Gria2 – Glutamate receptor 2 in Rattus norvegicus [P19491]

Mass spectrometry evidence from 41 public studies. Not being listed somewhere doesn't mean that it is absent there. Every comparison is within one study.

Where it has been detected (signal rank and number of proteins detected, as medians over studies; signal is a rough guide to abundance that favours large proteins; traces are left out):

- hippocampus [no. 250 of 4200 (10 studies, middle half 200 to 330)]
- medial prefrontal cortex [no. 300 of 4500 (1 study)]
- lateral septum [no. 280 of 3800 (1 study)]
- neocortex [no. 390 of 3300 (1 study)]
- medial amygdala [no. 480 of 4500 (1 study)]
- nucleus accumbens [no. 750 of 5900 (2 studies, 690 to 800)]
- frontal cortex [no. 760 of 5800 (2 studies, 140 to 1400)]
- cerebellum molecular layer [no. 1000 of 5100 (1 study)]
- brain [no. 850 of 3300 (8 studies, middle half 570 to 1400)]
- cortical neurons [no. 890 of 3300 (2 studies, 760 to 1000)]
- spinal cord [no. 1200 of 5500 (4 studies, 860 to 2000)]
- muscle [no. 720 of 1400 (1 study)]
- cerebellar white matter [no. 1700 of 4900 (1 study)]
- oligodendrocyte precursor cells [no. 1500 of 3400 (1 study)]
- neurointermediate lobe of pituitary [no. 3800 of 7400 (2 studies, 3200 to 4300)]

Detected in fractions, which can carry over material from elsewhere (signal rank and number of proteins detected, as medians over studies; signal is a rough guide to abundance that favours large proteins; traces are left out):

- frontal cortex, synaptosomes [no. 93 of 6700 (1 study)]
- hippocampus, synaptoneurosomes [no. 78 of 3800 (1 study)]
- cortical neurons, cell surface [no. 75 of 830 (1 study)]
- cultured neurons, membranes [no. 130 of 2300 (1 study)]
- prefrontal cortex, synaptosomes [no. 120 of 1800 (1 study)]
- hippocampus, synaptosomes [no. 170 of 2100 (1 study)]
- striatum, membranes [no. 420 of 2400 (1 study)]
- brain, synaptic vesicles [no. 770 of 3200 (1 study)]

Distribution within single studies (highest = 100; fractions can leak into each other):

- brain 100

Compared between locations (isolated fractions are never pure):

- synaptic vesicle fraction vs synaptosome fraction — Rattus norvegicus brain — 5.3× lower (n=3)
- brain vs liver — Rattus norvegicus — quantified only in brain (n=3)